## MSRA methionine sulfoxide reductase A, Sus scrofa

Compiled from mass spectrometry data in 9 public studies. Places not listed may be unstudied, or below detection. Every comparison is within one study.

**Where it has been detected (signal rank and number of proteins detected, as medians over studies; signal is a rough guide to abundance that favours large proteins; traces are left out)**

liver [#620 of 1900 (1 study)]
airway leukocytes [#1200 of 2400 (1 study)]
lung [#2400 of 6100 (1 study)]
pancreas [#2700 of 6500 (2 studies, 2200 to 3200)]
caudate nucleus [#2600 of 5100 (1 study)]
right atrium [#2600 of 5200 (1 study)]
cerebral cortex [#2500 of 4600 (1 study)]
longissimus dorsi muscle [#2800 of 5100 (1 study)]
left atrium [#3000 of 5200 (1 study)]
right ventricle [#3100 of 5000 (1 study)]
left ventricle [#3300 of 5000 (1 study)]
pancreatic ductal organoids [#4700 of 8300 (1 study)]

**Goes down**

6 months vs 0 months old, small-body Lijiang pigs — longissimus dorsi muscle of small-body Lijiang pigs — 2.2x (n=3)